## Rattus norvegicus Gng11 (Guanine nucleotide-binding protein G(I)/G(S)/G(O) subunit gamma-11)

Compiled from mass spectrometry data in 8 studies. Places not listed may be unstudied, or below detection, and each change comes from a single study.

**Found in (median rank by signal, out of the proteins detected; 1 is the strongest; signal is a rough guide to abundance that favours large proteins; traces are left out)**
* heart [no. 2000 of 4600 (5 studies, 960 to 4600)]
* right ventricle [no. 2800 of 5300 (1 study)]
* left ventricle [no. 3000 of 5400 (1 study)]
* left atrium [no. 3300 of 5600 (1 study)]
* right atrium [no. 3500 of 5700 (1 study)]
* bone marrow mesenchymal stromal cells [no. 4600 of 7300 (1 study)]
* neurointermediate lobe of pituitary [no. 4600 of 6800 (1 study)]